**CPNE8 (Copine 8) in Gallus gallus**

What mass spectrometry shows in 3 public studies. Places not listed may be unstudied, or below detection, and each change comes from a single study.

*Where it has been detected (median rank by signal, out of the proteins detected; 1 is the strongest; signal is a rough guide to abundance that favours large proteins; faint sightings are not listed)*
bursa of Fabricius (Gallus gallus with Reticuloendotheliosis virus): #3400 of 5600 (1 study)
liver: #3500 of 5300 (1 study)

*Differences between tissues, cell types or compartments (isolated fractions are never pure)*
Gallus gallus embryo cells | migrasomes (collagen) vs cell body | 1.7× higher (n=3)